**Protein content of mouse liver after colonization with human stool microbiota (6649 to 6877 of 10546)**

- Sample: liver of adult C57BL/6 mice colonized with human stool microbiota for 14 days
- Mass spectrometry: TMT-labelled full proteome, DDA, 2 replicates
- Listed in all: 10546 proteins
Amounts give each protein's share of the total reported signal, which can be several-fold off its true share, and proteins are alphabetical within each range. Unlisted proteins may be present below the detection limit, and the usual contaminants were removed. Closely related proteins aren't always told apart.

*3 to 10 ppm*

| gene | accession | description |
| --- | --- | --- |
| Abcd4 | O89016 | Lysosomal cobalamin transporter ABCD4 |
| Adcy2 | Q80TL1 | Adenylate cyclase type 2 |
| Adcy6 | Q01341 | Adenylate cyclase type 6 |
| Aida | Q8C4Q6 | Axin interactor, dorsalization-associated protein |
| Aif1 | O70200 | Allograft inflammatory factor 1 |
| Akap6 | E9Q9K8 | A kinase (PRKA) anchor protein 6 |
| Apba2 | P98084 | Amyloid-beta A4 precursor protein-binding family A member 2 |
| Arhgap27 | A2AB59 | Rho GTPase-activating protein 27 |
| Arhgap45 | Q3TBD2 | Rho GTPase-activating protein 45 |
| Arid4a | F8VPQ2 | AT-rich interactive domain-containing protein 4A |
| Arl6ip6 | Q8BH07 | ADP-ribosylation factor-like protein 6-interacting protein 6 |
| Armc9 | Q9D2I5 | LisH domain-containing protein ARMC9 |
| Atn1 | O35126 | Atrophin-1 |
| Atp13a3 | Q5XF89 | Polyamine-transporting ATPase 13A3 |
| Atp8a2 | P98200 | Phospholipid-transporting ATPase IB |
| Atp8b1 | Q148W0 | Phospholipid-transporting ATPase IC |
| Atr | Q9JKK8 | Serine/threonine-protein kinase ATR |
| Bbs9 | Q811G0 | Protein PTHB1 |
| Bhmt2 | Q91WS4 | S-methylmethionine--homocysteine S-methyltransferase BHMT2 |
| Bmp1 | P98063 | Bone morphogenetic protein 1 |
| Bms1 | Q6PGF5 | BMS1 homolog, ribosome assembly protein (Yeast) |
| C1galt1 | Q9JJ06 | Glycoprotein-N-acetylgalactosamine 3-beta-galactosyltransferase 1 |
| Card6 | E9PWH2 | Caspase recruitment domain family, member 6 |
| Carns1 | Q6ZPS2 | Carnosine synthase 1 |
| Cbx4 | O55187 | E3 SUMO-protein ligase CBX4 |
| Cbx8 | Q9QXV1 | Chromobox protein homolog 8 |
| Ccdc28a | Q8CEI3 | Coiled-coil domain-containing 28A |
| Ccnyl1 | D3YUJ3 | Cyclin-Y-like protein 1 |
| Ccser1 | Q8C0C4 | Serine-rich coiled-coil domain-containing protein 1 |
| Cd2bp2 | Q9CWK3 | CD2 antigen cytoplasmic tail-binding protein 2 |
| Cd34 | Q64314 | Hematopoietic progenitor cell antigen CD34 |
| Cdh8 | P97291 | Cadherin-8 |
| Cdk4 | P30285 | Cyclin-dependent kinase 4 |
| Cep43 | Q66JX5 | Centrosomal protein 43 |
| Chd1 | P40201 | Chromodomain-helicase-DNA-binding protein 1 |
| Cldn1 | O88551 | Claudin-1 |
| Clps | Q9CQC2 | Colipase |
| Cnbp | P53996 | CCHC-type zinc finger nucleic acid binding protein |
| Cndp1 | Q8BUG2 | Beta-Ala-His dipeptidase |
| Cntfr | O88507 | Ciliary neurotrophic factor receptor subunit alpha |
| Cpb2 | Q9JHH6 | Carboxypeptidase B2 |
| Cpne9 | Q1RLL3 | Copine-9 |
| Crls1 | Q80ZM8 | Cardiolipin synthase (CMP-forming) |
| Cry2 | Q9R194 | Cryptochrome-2 |
| Ctdspl2 | Q8BG15 | CTD small phosphatase-like protein 2 |
| Ctss | O70370 | Cathepsin S |
| Custos | Q3UY34 | Protein CUSTOS |
| Cybb | Q61093 | NADPH oxidase 2 |
| Cyp2c55 | Q9D816 | Cytochrome P450 2C55 |
| Cyp2c66 | Q5GLZ0 | Cytochrome P450 2C66 |
| Cys1 | Q8R4T1 | Cystin-1 |
| Dcaf5 | Q80T85 | DDB1- and CUL4-associated factor 5 |
| Depdc5 | P61460 | GATOR1 complex protein DEPDC5 |
| Dlg5 | E9Q9R9 | Disks large homolog 5 |
| Dnaaf10 | Q8BGF3 | Dynein axonemal assembly factor 10 |
| Dpm3 | Q9D1Q4 | Dolichol-phosphate mannosyltransferase subunit 3 |
| Dpy19l3 | Q71B07 | Protein C-mannosyl-transferase DPY19L3 |
| Dusp28 | Q8BTR5 | Dual specificity phosphatase 28 |
| Evc | P57680 | EvC complex member EVC |
| Evc2 | Q8K1G2 | Limbin |
| Extl2 | Q9ES89 | Exostosin-like 2 |
| Fam110b | Q8C739 | Protein FAM110B |
| Fam20b | Q8VCS3 | Glycosaminoglycan xylosylkinase |
| Fam217b | A2AJW5 | Family with sequence similarity 217, member B |
| Fam234b | Q8BYI8 | Protein FAM234B |
| Fam241b | Q9D882 | Protein FAM241B |
| Fat3 | Q8BNA6 | Protocadherin Fat 3 |
| Flrt1 | Q6RKD8 | Leucine-rich repeat transmembrane protein FLRT1 |
| Fnbp4 | Q6ZQ03 | Formin-binding protein 4 |
| Garnl3 | Q3V0G7 | GTPase-activating Rap/Ran-GAP domain-like protein 3 |
| Gna14 | P30677 | Guanine nucleotide-binding protein subunit alpha-14 |
| Grid2ip | Q0QWG9 | Delphilin |
| Grtp1 | Q9D3N8 | Growth hormone-regulated TBC protein 1 |
| Haghl | Q9DB32 | Hydroxyacylglutathione hydrolase-like protein |
| Haus5 | Q9D786 | HAUS augmin-like complex subunit 5 |
| Ifit2 | Q64112 | Interferon-induced protein with tetratricopeptide repeats 2 |
| Ift122 | Q6NWV3 | Intraflagellar transport protein 122 homolog |
| Ighmbp2 | P40694 | DNA-binding protein SMUBP-2 |
| Igkv6-15 | A0A140T8M5 | Immunoglobulin kappa variable 6-15 |
| Iglon5 | Q8HW98 | IgLON family member 5 |
| Igsf21 | Q7TNR6 | Immunoglobulin superfamily member 21 |
| Imp3 | Q921Y2 | U3 small nucleolar ribonucleoprotein protein IMP3 |
| Inpp4b | Q6P1Y8 | Type II inositol 3,4-bisphosphate 4-phosphatase |
| Ipo13 | Q8K0C1 | Importin-13 |
| Itga2b | Q9QUM0 | Integrin alpha-IIb |
| Katnb1 | Q8BG40 | Katanin p80 WD40 repeat-containing subunit B1 |
| Kcnt1 | Q6ZPR4 | Potassium channel subfamily T member 1 |
| Kctd8 | Q50H33 | BTB/POZ domain-containing protein KCTD8 |
| Kdelr1 | Q99JH8 | ER lumen protein-retaining receptor 1 |
| Khdrbs2 | Q9WU01 | KH domain-containing, RNA-binding, signal transduction-associated protein 2 |
| Kif13a | Q9EQW7 | Kinesin-like protein KIF13A |
| Kif3c | O35066 | Kinesin-like protein KIF3C |
| Kpna4 | O35343 | Importin subunit alpha-3 |
| Lcat | P16301 | Phosphatidylcholine-sterol acyltransferase |
| Limk1 | P53668 | LIM domain kinase 1 |
| Lipt2 | Q9D009 | Octanoyl-[acyl-carrier-protein]:protein N-octanoyltransferase LIPT2, mitochondrial |
| Lman2l | P59481 | VIP36-like protein |
| Lrat | Q9JI60 | Lecithin retinol acyltransferase |
| Lrrc1 | Q80VQ1 | Leucine-rich repeat-containing protein 1 |
| Lysmd1 | Q9D0E3 | LysM and putative peptidoglycan-binding domain-containing protein 1 |
| Maneal | Q6P1J0 | Glycoprotein endo-alpha-1,2-mannosidase-like protein |
| Map3k20 | Q9ESL4 | Mitogen-activated protein kinase kinase kinase 20 |
| Mapkapk3 | Q3UMW7 | MAP kinase-activated protein kinase 3 |
| Mast2 | Q60592 | Microtubule-associated serine/threonine-protein kinase 2 |
| Mblac1 | Q8BWY4 | Metallo-beta-lactamase domain-containing protein 1 |
| Mcm2 | P97310 | DNA replication licensing factor MCM2 |
| Mcm3 | P25206 | DNA replication licensing factor MCM3 |
| Mcm5 | P49718 | DNA replication licensing factor MCM5 |
| Mcrip1 | Q3UGS4 | Mapk-regulated corepressor-interacting protein 1 |
| Mcrip2 | Q9CQB2 | MAPK regulated corepressor interacting protein 2 |
| Med15 | Q924H2 | Mediator of RNA polymerase II transcription subunit 15 |
| Med24 | Q99K74 | Mediator of RNA polymerase II transcription subunit 24 |
| Med30 | Q9CQI9 | Mediator of RNA polymerase II transcription subunit 30 |
| Men1 | O88559 | Menin |
| Mettl15 | Q9DCL4 | 12S rRNA N(4)-cytidine methyltransferase METTL15 |
| Mgrn1 | Q9D074 | E3 ubiquitin-protein ligase MGRN1 |
| Mlh1 | Q9JK91 | DNA mismatch repair protein Mlh1 |
| Mllt1 | Q9ERL0 | Btk-PH-domain binding protein |
| Morc3 | F7BJB9 | MORC family CW-type zinc finger protein 3 |
| Morf4l2 | Q9R0Q4 | Mortality factor 4-like protein 2 |
| Mrc2 | Q64449 | C-type mannose receptor 2 |
| Mterf3 | Q8R3J4 | Transcription termination factor 3, mitochondrial |
| Mterf4 | Q8BVN4 | Transcription termination factor 4, mitochondrial |
| Mxra7 | Q9CZH7 | Matrix-remodeling-associated protein 7 |
| Ncald | Q91X97 | Neurocalcin-delta |
| Ncf2 | O70145 | Neutrophil cytosol factor 2 |
| Ncoa3 | O09000 | Nuclear receptor coactivator 3 |
| Nectin3 | Q9JLB9 | Nectin-3 |
| Nek1 | P51954 | Serine/threonine-protein kinase Nek1 |
| Nek3 | Q9R0A5 | Serine/threonine-protein kinase Nek3 |
| Neurl4 | Q5NCX5 | Neuralized-like protein 4 |
| Nhs | B1AV60 | NHS actin-remodeling regulator |
| Noc3l | Q8VI84 | Nucleolar complex protein 3 homolog |
| Nptx2 | O70340 | Neuronal pentraxin-2 |
| Nr2f1 | Q60632 | COUP transcription factor 1 |
| Nup35 | Q8R4R6 | Nucleoporin NUP35 |
| Nxn | P97346 | Nucleoredoxin |
| Olfm2 | Q8BM13 | Noelin-2 |
| Paf1 | Q8K2T8 | RNA polymerase II-associated factor 1 homolog |
| Pan2 | Q8BGF7 | PAN2-PAN3 deadenylation complex catalytic subunit Pan2 |
| Pbxip1 | Q3TVI8 | Pre-B-cell leukemia transcription factor-interacting protein 1 |
| Pcsk1 | P63239 | Neuroendocrine convertase 1 |
| Pdlim3 | O70209 | PDZ and LIM domain protein 3 |
| Phf14 | Q9D4H9 | PHD finger protein 14 |
| Phf8 | Q80TJ7 | Histone lysine demethylase PHF8 |
| Phospho2 | Q9D9M5 | Pyridoxal phosphate phosphatase PHOSPHO2 |
| Pigg | D3Z3Y1 | GPI ethanolamine phosphate transferase 2 |
| Pigo | Q9JJI6 | GPI ethanolamine phosphate transferase 3, catalytic subunit |
| Plekhf1 | Q3TB82 | Pleckstrin homology domain-containing family F member 1 |
| Plekhg5 | Q66T02 | Pleckstrin homology domain-containing family G member 5 |
| Pofut1 | Q91ZW2 | GDP-fucose protein O-fucosyltransferase 1 |
| Polr2c | P97760 | DNA-directed RNA polymerase II subunit RPB3 |
| Polr2d | Q9D7M8 | DNA-directed RNA polymerase II subunit RPB4 |
| Ppp1r16b | Q8VHQ3 | Protein phosphatase 1 regulatory inhibitor subunit 16B |
| Ppp2r5b | Q6PD28 | Serine/threonine-protein phosphatase 2A 56 kDa regulatory subunit beta isoform |
| Prom1 | O54990 | Prominin-1 |
| Pycard | Q9EPB4 | Apoptosis-associated speck-like protein containing a CARD |
| Q3U6N9 | Q3U6N9 | UPF0488 protein C8orf33 homolog |
| Q80X32 | Q80X32 | UPF0461 protein C5orf24 homolog |
| Q8K039 | Q8K039 | Uncharacterized protein KIAA1143 homolog |
| R3hcc1l | Q8BJM3 | Coiled-coil domain-containing protein R3HCC1L |
| Rbm7 | Q9CQT2 | RNA-binding protein 7 |
| Rcn3 | Q8BH97 | Reticulocalbin-3 |
| Rem2 | Q8VEL9 | GTP-binding protein REM 2 |
| Rfc5 | Q9D0F6 | Replication factor C subunit 5 |
| Rft1 | Q8C3B8 | Man(5)GlcNAc(2)-PP-dolichol translocation protein RFT1 |
| Rgs10 | Q9CQE5 | Regulator of G-protein signaling 10 |
| Riok2 | Q9CQS5 | Serine/threonine-protein kinase RIO2 |
| Riox1 | Q9JJF3 | Ribosomal oxygenase 1 |
| Rit1 | P70426 | GTP-binding protein Rit1 |
| Rngtt | O55236 | mRNA-capping enzyme |
| Rps6kb2 | Q9Z1M4 | Ribosomal protein S6 kinase beta-2 |
| Rrp7a | Q9D1C9 | Ribosomal RNA-processing protein 7 homolog A |
| Serpina7 | P61939 | Thyroxine-binding globulin |
| Sf3b4 | Q8QZY9 | Splicing factor 3B subunit 4 |
| Sfr1 | Q8BP27 | Swi5-dependent recombination DNA repair protein 1 homolog |
| Slc14a2 | Q8R4T9 | Urea transporter 2 |
| Slc23a2 | Q9EPR4 | Solute carrier family 23 member 2 |
| Slc35b2 | Q91ZN5 | Adenosine 3'-phospho 5'-phosphosulfate transporter 1 |
| Slc39a12 | Q5FWH7 | Zinc transporter ZIP12 |
| Slc8a3 | S4R2P9 | Sodium/calcium exchanger 3 |
| Slfn5 | Q8CBA2 | Schlafen family member 5 |
| Smad2 | Q62432 | Mothers against decapentaplegic homolog 2 |
| Smim26 | Q3V460 | Gene model 561, (NCBI) |
| Smug1 | Q6P5C5 | Single-strand selective monofunctional uracil DNA glycosylase |
| Snx24 | Q9CRB0 | Sorting nexin-24 |
| Spock2 | Q9ER58 | Testican-2 |
| Spon1 | Q8VCC9 | Spondin-1 |
| Spout1 | Q3UHX9 | 28S rRNA (uridine-N(3))-methyltransferase |
| Srebf2 | Q3U1N2 | Sterol regulatory element-binding protein 2 |
| Srfbp1 | Q9CZ91 | Serum response factor-binding protein 1 |
| Ssh2 | Q5SW75 | Protein phosphatase Slingshot homolog 2 |
| Ssh3 | Q8K330 | Protein phosphatase Slingshot homolog 3 |
| St3gal4 | Q91Y74 | CMP-N-acetylneuraminate-beta-galactosamide-alpha-2,3-sialyltransferase 4 |
| Stat5a | P42230 | Signal transducer and activator of transcription 5A |
| Stum | Q0VBF8 | Protein stum homolog |
| Suco | Q8C341 | SUN domain-containing ossification factor |
| Suds3 | Q8BR65 | Sin3 histone deacetylase corepressor complex component SDS3 |
| Tacstd2 | Q8BGV3 | Tumor-associated calcium signal transducer 2 |
| Taf7 | Q9R1C0 | Transcription initiation factor TFIID subunit 7 |
| Tank | P70347 | TRAF family member-associated NF-kappa-B activator |
| Tbr1 | Q64336 | T-box brain protein 1 |
| Tcp11l1 | Q8BTG3 | T-complex protein 11-like protein 1 |
| Tmem223 | Q9CQE2 | Transmembrane protein 223 |
| Tmem259 | Q8CIV2 | Membralin |
| Tmem94 | Q7TSH8 | Transmembrane protein 94 |
| Tradd | Q3U0V2 | Tumor necrosis factor receptor type 1-associated DEATH domain protein |
| Traf6 | P70196 | TNF receptor-associated factor 6 |
| Ttc17 | E9PVB5 | Tetratricopeptide repeat protein 17 |
| Ttpal | Q9D3D0 | Alpha-tocopherol transfer protein-like |
| Ube2f | Q9CY34 | NEDD8-conjugating enzyme UBE2F |
| Uhrf2 | Q7TMI3 | E3 ubiquitin-protein ligase UHRF2 |
| Usf2 | Q64705 | Upstream stimulatory factor 2 |
| Usp29 | Q9ES63 | Ubiquitin carboxyl-terminal hydrolase 29 |
| Utp3 | Q9JI13 | Something about silencing protein 10 |
| Vamp4 | O70480 | Vesicle-associated membrane protein 4 |
| Vma12 | Q5SYH2 | Vacuolar ATPase assembly protein VMA12 |
| Vps9d1 | Q8C190 | VPS9 domain-containing protein 1 |
| Washc3 | Q9CR27 | WASH complex subunit 3 |
| Wdr59 | Q8C0M0 | GATOR2 complex protein WDR59 |
| Wdr75 | Q3U821 | WD repeat-containing protein 75 |
| Wdr83 | Q9DAJ4 | WD repeat domain-containing protein 83 |
| Wdr89 | Q9D0R9 | WD repeat-containing protein 89 |
| Whamm | Q571B6 | WASP homolog-associated protein with actin, membranes and microtubules |
| Wtap | Q9ER69 | Pre-mRNA-splicing regulator WTAP |
| Yrdc | Q3U5F4 | Threonylcarbamoyl-AMP synthase |
| Zcchc24 | B2RVL6 | Zinc finger CCHC domain-containing protein 24 |
| Zkscan1 | Q8BGS3 | Zinc finger protein with KRAB and SCAN domains 1 |
| Znf687 | Q9D2D7 | Zinc finger protein 687 |